Title: uqcc1 Ubiquinol-cytochrome c reductase complex assembly factor 1 in Danio rerio [F1QK92]

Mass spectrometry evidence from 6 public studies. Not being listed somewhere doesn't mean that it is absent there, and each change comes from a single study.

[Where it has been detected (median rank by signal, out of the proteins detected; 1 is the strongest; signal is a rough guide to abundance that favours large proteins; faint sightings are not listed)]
ventricle; #1000 of 5000 (1 study)
PAC2 cells; #1200 of 6400 (1 study)
atrium; #1100 of 5300 (1 study)
sperm; #1700 of 4700 (1 study)
eye; #1500 of 2700 (1 study)
larval trunk; #2600 of 5700 (1 study)
larva; #2700 of 6000 (1 study)